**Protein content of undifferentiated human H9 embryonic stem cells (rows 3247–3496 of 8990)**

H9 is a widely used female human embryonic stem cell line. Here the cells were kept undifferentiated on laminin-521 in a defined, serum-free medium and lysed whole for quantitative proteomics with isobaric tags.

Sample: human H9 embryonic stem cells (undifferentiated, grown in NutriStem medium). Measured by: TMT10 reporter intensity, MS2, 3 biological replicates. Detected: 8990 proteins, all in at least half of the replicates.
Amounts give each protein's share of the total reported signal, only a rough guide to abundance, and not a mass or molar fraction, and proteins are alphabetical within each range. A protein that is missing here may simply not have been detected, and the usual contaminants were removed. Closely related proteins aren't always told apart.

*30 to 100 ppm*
- AAK1, AP2-associated protein kinase 1
- ABL1, Tyrosine-protein kinase ABL1
- ABLIM1, Actin-binding LIM protein 1
- ACSF3, Malonate--CoA ligase ACSF3, mitochondrial
- ADA, Adenosine deaminase
- AFG2B, ATPase family gene 2 protein homolog B
- AGPAT5, 1-acyl-sn-glycerol-3-phosphate acyltransferase epsilon
- ANP32B, Acidic leucine-rich nuclear phosphoprotein 32 family member B
- ARHGEF11, Rho guanine nucleotide exchange factor 11
- ARMC1, Armadillo repeat-containing protein 1
- ARMCX4, Armadillo repeat-containing X-linked protein 4
- ATAD2B, ATPase family AAA domain-containing protein 2B
- AURKB, Aurora kinase B
- AVEN, Cell death regulator Aven
- BABAM1, BRISC and BRCA1-A complex member 1
- BAZ2B, Bromodomain adjacent to zinc finger domain protein 2B
- BHMT, Betaine--homocysteine S-methyltransferase 1
- BRD1, Bromodomain-containing protein 1
- C1orf198, Uncharacterized protein C1orf198
- CAAP1, Caspase activity and apoptosis inhibitor 1
- CAMK2D, Calcium/calmodulin-dependent protein kinase type II subunit delta
- CAMSAP3, Calmodulin-regulated spectrin-associated protein 3
- CAPN5, Calpain-5
- CASKIN2, Caskin-2
- CC2D1B, Coiled-coil and C2 domain-containing protein 1B
- CDC34, Ubiquitin-conjugating enzyme E2 R1
- CDH3, Cadherin-3
- CDK2, Cyclin-dependent kinase 2
- CENPV, Centromere protein V
- CETN2, Centrin-2
- CFAP20, Cilia- and flagella-associated protein 20
- CFL2, Cofilin-2
- CHID1, Chitinase domain-containing protein 1
- CHLSN, Protein cholesin
- CHM, Rab proteins geranylgeranyltransferase component A 1
- CHML, Rab proteins geranylgeranyltransferase component A 2
- CHMP4A, Charged multivesicular body protein 4A
- CLCC1, Chloride channel CLIC-like protein 1
- CLSTN1, Calsyntenin-1
- CMSS1, Protein CMSS1
- CNOT9, CCR4-NOT transcription complex subunit 9
- CNPY2, Canopy FGF signaling regulator 2
- COG7, Conserved oligomeric Golgi complex subunit 7
- COL14A1, Collagen alpha-1(XIV) chain
- CPSF4, Cleavage and polyadenylation specificity factor subunit 4
- CPVL, Probable serine carboxypeptidase CPVL
- CRAT, Carnitine O-acetyltransferase
- CTH, Cystathionine gamma-lyase
- DAB2, Disabled homolog 2
- DCUN1D5, DCN1-like protein 5
- DDX31, ATP-dependent DNA helicase DDX31
- DHCR7, 7-dehydrocholesterol reductase
- DHPS, Deoxyhypusine synthase
- DHX34, Probable ATP-dependent RNA helicase DHX34
- DIAPH3, Protein diaphanous homolog 3
- DLG3, Disks large homolog 3
- DLG5, Disks large homolog 5
- DPP4, Dipeptidyl peptidase 4
- DYNLRB1, Dynein light chain roadblock-type 1
- ECD, Protein ecdysoneless homolog
- ECE1, Endothelin-converting enzyme 1
- EED, Polycomb protein EED
- EEF1A2, Elongation factor 1-alpha 2
- EEFSEC, Selenocysteine-specific elongation factor
- EIF2D, Eukaryotic translation initiation factor 2D
- EIF4ENIF1, Eukaryotic translation initiation factor 4E transporter
- ELMOD2, ELMO domain-containing protein 2
- EPHA4, Ephrin type-A receptor 4
- EPHX2, Bifunctional epoxide hydrolase 2
- ESRP2, Epithelial splicing regulatory protein 2
- EXD2, Exonuclease 3'-5' domain-containing protein 2
- EXOSC2, Exosome complex component RRP4
- EXT2, Exostosin-2
- FAM83D, Protein FAM83D
- FGF2, Fibroblast growth factor 2
- FHIP2A, FHF complex subunit HOOK interacting protein 2A
- FLAD1, FAD synthase
- FOXK1, Forkhead box protein K1
- FSTL1, Follistatin-related protein 1
- FYCO1, FYVE and coiled-coil domain-containing protein 1
- GIPC1, PDZ domain-containing protein GIPC1
- GPC3, Glypican-3
- GPRIN1, G protein-regulated inducer of neurite outgrowth 1
- GSN, Gelsolin
- GTF2E2, Transcription initiation factor IIE subunit beta
- GUF1, Translation factor GUF1, mitochondrial
- H1-0, Histone H1.0
- HDHD5, Haloacid dehalogenase-like hydrolase domain-containing 5
- HEATR5A, HEAT repeat-containing protein 5A
- HEPH, Hephaestin
- HEXA, Beta-hexosaminidase subunit alpha
- HGH1, Protein HGH1 homolog
- HIRA, Protein HIRA
- HMBS, Porphobilinogen deaminase
- HMGN2, Non-histone chromosomal protein HMG-17
- HSPA4L, Heat shock 70 kDa protein 4L
- HYPK, Huntingtin-interacting protein K
- IBTK, Inhibitor of Bruton tyrosine kinase
- IGBP1, Immunoglobulin-binding protein 1
- INA, Alpha-internexin
- IRF2BP1, Interferon regulatory factor 2-binding protein 1
- ITGA3, Integrin alpha-3
- KIF1C, Kinesin-like protein KIF1C
- KIRREL1, Kin of IRRE-like protein 1
- KLHDC4, Kelch domain-containing protein 4
- KLHL7, Kelch-like protein 7
- KRI1, Protein KRI1 homolog
- LEO1, RNA polymerase-associated protein LEO1
- LIN7C, Protein lin-7 homolog C
- LOXL2, Lysyl oxidase homolog 2
- LRIG1, Leucine-rich repeats and immunoglobulin-like domains protein 1
- LSM6, U6 snRNA-associated Sm-like protein LSm6
- LZIC, Protein LZIC
- M6PR, Cation-dependent mannose-6-phosphate receptor
- MAP2K2, Dual specificity mitogen-activated protein kinase kinase 2
- MAP2K7, Dual specificity mitogen-activated protein kinase kinase 7
- MAPKAPK2, MAP kinase-activated protein kinase 2
- MBOAT7, Membrane-bound acylglycerophosphatidylinositol O-acyltransferase MBOAT7
- MCAM, Cell surface glycoprotein MUC18
- MEAK7, MTOR-associated protein MEAK7
- MEN1, Menin
- MFSD10, Major facilitator superfamily domain-containing protein 10
- MINPP1, Multiple inositol polyphosphate phosphatase 1
- MRM3, rRNA methyltransferase 3, mitochondrial
- MRPL14, Large ribosomal subunit protein uL14m
- MRPL49, Large ribosomal subunit protein mL49
- MRPL58, Large ribosomal subunit protein mL62
- MRTFA, Myocardin-related transcription factor A
- MTARC1, Mitochondrial amidoxime-reducing component 1
- MTMR1, Phosphatidylinositol-3-phosphate phosphatase MTMR1
- MTMR12, Myotubularin-related protein 12
- MTMR9, Myotubularin-related protein 9
- MYO5C, Unconventional myosin-Vc
- N4BP1, NEDD4-binding protein 1
- N4BP2, NEDD4-binding protein 2
- NCAPD3, Condensin-2 complex subunit D3
- NCBP2, Nuclear cap-binding protein subunit 2
- NCOA2, Nuclear receptor coactivator 2
- NDUFAB1, Acyl carrier protein, mitochondrial
- NDUFB6, NADH dehydrogenase [ubiquinone] 1 beta subcomplex subunit 6
- NEDD1, Protein NEDD1
- NENF, Neudesin
- NFX1, Transcriptional repressor NF-X1
- NRBP1, Nuclear receptor-binding protein
- NUDT12, NAD-capped RNA hydrolase NUDT12
- NUP43, Nucleoporin Nup43
- NYNRIN, Protein NYNRIN
- OARD1, ADP-ribose glycohydrolase OARD1
- ODR4, Protein odr-4 homolog
- OTUD7B, OTU domain-containing protein 7B
- PAAF1, Proteasomal ATPase-associated factor 1
- PAPOLG, Poly(A) polymerase gamma
- PDZD11, PDZ domain-containing protein 11
- PHF2, Lysine-specific demethylase PHF2
- PHKB, Phosphorylase b kinase regulatory subunit beta
- PIBF1, Progesterone-induced-blocking factor 1
- PICALM, Phosphatidylinositol-binding clathrin assembly protein
- PIP4K2B, Phosphatidylinositol 5-phosphate 4-kinase type-2 beta
- PITHD1, PITH domain-containing protein 1
- POFUT2, GDP-fucose protein O-fucosyltransferase 2
- POLB, DNA polymerase beta
- POLE3, DNA polymerase epsilon subunit 3
- POLR2H, DNA-directed RNA polymerases I, II, and III subunit RPABC3
- POMP, Proteasome maturation protein
- PPHLN1, Periphilin 1
- PPIL2, RING-type E3 ubiquitin-protein ligase PPIL2
- PPP3R1, Calcineurin subunit B type 1
- PPP6R1, Serine/threonine-protein phosphatase 6 regulatory subunit 1
- PRKAA1, 5'-AMP-activated protein kinase catalytic subunit alpha-1
- PRODH, Proline dehydrogenase 1, mitochondrial
- PRTG, Protogenin
- PRUNE1, Exopolyphosphatase PRUNE1
- PTPN14, Tyrosine-protein phosphatase non-receptor type 14
- PTPN6, Tyrosine-protein phosphatase non-receptor type 6
- PTPRK, Receptor-type tyrosine-protein phosphatase kappa
- RAB3B, Ras-related protein Rab-3B
- RAB5A, Ras-related protein Rab-5A
- RAB9A, Ras-related protein Rab-9A
- RABL6, Rab-like protein 6
- RAP2B, Ras-related protein Rap-2b
- RAP2C, Ras-related protein Rap-2c
- RAPH1, Ras-associated and pleckstrin homology domains-containing protein 1
- RER1, Protein RER1
- RIDA, 2-iminobutanoate/2-iminopropanoate deaminase
- RNPS1, RNA-binding protein with serine-rich domain 1
- RPAP2, Putative RNA polymerase II subunit B1 CTD phosphatase RPAP2
- RPUSD2, Pseudouridylate synthase RPUSD2
- RRAS, Ras-related protein R-Ras
- RRP36, Ribosomal RNA processing protein 36 homolog
- RRP7A, Ribosomal RNA-processing protein 7 homolog A
- RRP9, U3 small nucleolar RNA-interacting protein 2
- RSBN1L, Lysine-specific demethylase RSBN1L
- SCML2, Sex comb on midleg-like protein 2
- SEC11A, Signal peptidase complex catalytic subunit SEC11A
- SEL1L, Protein sel-1 homolog 1
- SEMA7A, Semaphorin-7A
- SEPTIN8, Septin-8
- SERPINB2, Plasminogen activator inhibitor 2
- SERPINE2, Glia-derived nexin
- SH3GLB1, Endophilin-B1
- SHC1, SHC-transforming protein 1
- SLC39A14, Metal cation symporter ZIP14
- SLC44A1, Choline transporter-like protein 1
- SNRPG/SNRPGP15, Small nuclear ribonucleoprotein G
- SNX9, Sorting nexin-9
- SPIN1, Spindlin-1
- SRA1, Steroid receptor RNA activator 1
- SRGAP2, SLIT-ROBO Rho GTPase-activating protein 2
- SRSF10, Serine/arginine-rich splicing factor 10
- STAM2, Signal transducing adapter molecule 2
- STX7, Syntaxin-7
- SURF4, Surfeit locus protein 4
- TACO1, Translational activator of cytochrome c oxidase 1
- TAOK2, Serine/threonine-protein kinase TAO2
- TBC1D5, TBC1 domain family member 5
- TBCC, Tubulin-specific chaperone C
- TENT4B, Terminal nucleotidyltransferase 4B
- TFB2M, Dimethyladenosine transferase 2, mitochondrial
- TGFBI, Transforming growth factor-beta-induced protein ig-h3
- TGM2, Protein-glutamine gamma-glutamyltransferase 2
- TIGAR, Fructose-2,6-bisphosphatase TIGAR
- TIMM21, Mitochondrial import inner membrane translocase subunit Tim21
- TLK2, Serine/threonine-protein kinase tousled-like 2
- TMEM131, Transmembrane protein 131
- TOX4, TOX high mobility group box family member 4
- TRAPPC11, Trafficking protein particle complex subunit 11
- TRAPPC3, Trafficking protein particle complex subunit 3
- TRIM5, Tripartite motif-containing protein 5
- TRMT112, Multifunctional methyltransferase subunit TRM112-like protein
- TTC19, Tetratricopeptide repeat protein 19, mitochondrial
- TTN, Titin
- TYW3, tRNA wybutosine-synthesizing protein 3 homolog
- UBE2D3, Ubiquitin-conjugating enzyme E2 D3
- UBE2H, Ubiquitin-conjugating enzyme E2 H
- UBE2L3/UBE2L5, Ubiquitin-conjugating enzyme E2 L3
- UBE2Z, Ubiquitin-conjugating enzyme E2 Z
- UBE3C, Ubiquitin-protein ligase E3C
- UBL5, Ubiquitin-like protein 5
- UFSP2, Ufm1-specific protease 2
- UHRF2, E3 ubiquitin-protein ligase UHRF2
- URB2, Unhealthy ribosome biogenesis protein 2 homolog
- WAC, WW domain-containing adapter protein with coiled-coil
- WASL, Actin nucleation-promoting factor WASL
- WDR74, WD repeat-containing protein 74
- YEATS2, YEATS domain-containing protein 2
- YTHDF1, YTH domain-containing family protein 1
- ZFAND5, AN1-type zinc finger protein 5
- ZFAND6, AN1-type zinc finger protein 6
- ZNF106, Zinc finger protein 106
- ZNF219, Zinc finger protein 219